**Drosophila melanogaster Dmel\CG12177 (RE18811p)**

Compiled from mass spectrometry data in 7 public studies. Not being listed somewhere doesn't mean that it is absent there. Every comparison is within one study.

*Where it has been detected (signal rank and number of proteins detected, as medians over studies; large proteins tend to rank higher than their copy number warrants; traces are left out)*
  larva: #1800 of 5000 (1 study)
  prepupa: #3200 of 6900 (1 study)
  head: #2900 of 5300 (3 studies, 1100 to 2900)

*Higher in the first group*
  dissected guts of adult male Drosophila melanogaster | P. entomophila infection (6 h) vs uninfected | 1.9-fold (n=5)
  dissected guts of adult male Drosophila melanogaster | P. entomophila infection (16 h) vs uninfected | 2.3-fold (n=5)
  dissected guts of adult female Drosophila melanogaster | P. entomophila infection (16 h) vs uninfected | 1.8-fold (n=5)
  indirect flight muscles of adult Drosophila melanogaster | salm knockdown vs wild type | 2-fold (n=2)
  whole third instar Drosophila melanogaster larvae | heterozygous dilp1 mutation vs mtDNA mutator alone | 1.7-fold (n=4)
  Drosophila melanogaster prepupae | Lsp2 knockdown vs control | 1.7-fold (n=6)